Title: Oryza sativa Os07g0172500 (DNA-directed RNA polymerase II 13.6K chain)

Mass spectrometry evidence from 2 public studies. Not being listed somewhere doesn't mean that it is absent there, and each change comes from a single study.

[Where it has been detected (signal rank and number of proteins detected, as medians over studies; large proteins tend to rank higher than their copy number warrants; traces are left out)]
- seed — #2400 of 6000 (1 study)
- leaf — #3200 of 7700 (2 studies, 2200 to 4200)

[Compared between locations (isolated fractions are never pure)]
- seed vs leaf, in Oryza sativa: 2.1x higher (n=3)